**SCO0277 – Peptidase E in Streptomyces coelicolor**

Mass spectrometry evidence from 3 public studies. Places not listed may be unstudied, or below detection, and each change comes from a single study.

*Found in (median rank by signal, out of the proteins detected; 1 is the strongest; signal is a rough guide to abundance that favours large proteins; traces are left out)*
cultured cells; #760 of 1800 (3 studies, 690 to 1200)

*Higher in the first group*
Streptomyces coelicolor colonies grown on SFM agar; strain 2H1A vs wild type: 1.6-fold (n=3)
Streptomyces coelicolor colonies grown on SFM agar; strain 2H1I vs wild type: 3.1-fold (n=3)
Streptomyces coelicolor colonies grown on SFM agar; strain 8H1B vs wild type: 2.3-fold (n=3)